Arabidopsis thaliana At1g30230 – Elongation factor 1-delta 1

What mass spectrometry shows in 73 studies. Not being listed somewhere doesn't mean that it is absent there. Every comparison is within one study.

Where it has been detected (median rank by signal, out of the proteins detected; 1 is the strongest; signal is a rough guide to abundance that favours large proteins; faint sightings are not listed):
mature pollen [no. 44 of 3700 (1 study)]
embryo [no. 71 of 1900 (1 study)]
seedling [no. 240 of 3800 (20 studies, middle half 140 to 370)]
dry seed [no. 220 of 2800 (1 study)]
whole plant [no. 290 of 4600 (5 studies, 150 to 780)]
root [no. 310 of 4800 (7 studies, 120 to 2000)]
seed [no. 310 of 4600 (2 studies, 92 to 520)]
shoot [no. 300 of 4100 (6 studies, 170 to 1300)]
cultured cells [no. 290 of 3500 (3 studies, 140 to 690)]
rosette [no. 280 of 3100 (4 studies, 190 to 640)]
cell suspension culture [no. 400 of 4800 (1 study)]
leaf [no. 300 of 2300 (16 studies, middle half 260 to 380)]
leaf epidermis [no. 530 of 3700 (1 study)]
seedling (Arabidopsis thaliana with Actinacidiphila cocklensis) [no. 440 of 2400 (1 study)]
leaf epidermis (Arabidopsis thaliana with Fusarium graminearum) [no. 620 of 3600 (1 study)]
seedling (Arabidopsis thaliana with Actinacidiphila bryophytorum) [no. 500 of 2400 (1 study)]

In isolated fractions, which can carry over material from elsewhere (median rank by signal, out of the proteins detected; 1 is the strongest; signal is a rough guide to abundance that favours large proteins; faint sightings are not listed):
cell suspension culture, soluble fraction [no. 110 of 6000 (1 study)]
chloroplasts [no. 120 of 3700 (1 study)]
hypocotyl, membranes [no. 71 of 910 (1 study)]
leaf, membranes [no. 260 of 2600 (1 study)]
germinating seed, heat-stable proteome [no. 120 of 490 (1 study)]
leaf, cell wall [no. 320 of 2300 (1 study)]
seedling, heat-stable proteome [no. 170 of 650 (1 study)]
leaf, ammonium sulfate fraction [no. 270 of 1300 (1 study)]
leaf, thylakoid membranes [no. 390 of 2000 (1 study)]
hypocotyl, cytosol [no. 500 of 2900 (1 study)]
shoot, thylakoids [no. 510 of 2600 (1 study)]
inflorescence, nuclei-enriched extract [no. 570 of 3200 (1 study)]
root, plasma membrane [no. 1000 of 4800 (1 study)]
seed, monosomes [no. 1600 of 6300 (1 study)]

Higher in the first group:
combined high light and chilling stress (72 h) vs control conditions, in Col-0, in rosette leaves of Arabidopsis thaliana Col-0 plants: 2.2x (n=3)

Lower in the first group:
G. diazotrophicus PAL5 volatiles (21 days) vs no volatiles, in roots of Arabidopsis thaliana seedlings: 1.5x (n=3)
carbon starvation vs control with carbon, in Arabidopsis thaliana Col-0 plants: 5.2x (n=4)
carbon starvation vs control with carbon, in atg5 knockout, in Arabidopsis thaliana plants: 1.9x (n=4)
carbon starvation vs control with carbon, in atg8 nine-gene mutant, in Arabidopsis thaliana plants: 11x (n=4)

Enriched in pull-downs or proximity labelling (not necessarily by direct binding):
pri-miR159a stem-loop RNA pull-down vs empty beads, in streptavidin bead pull-downs of nucleoplasmic extracts from aerial parts of 14-day-old Arabidopsis thaliana Col-0 plants: 5.1x (n=4)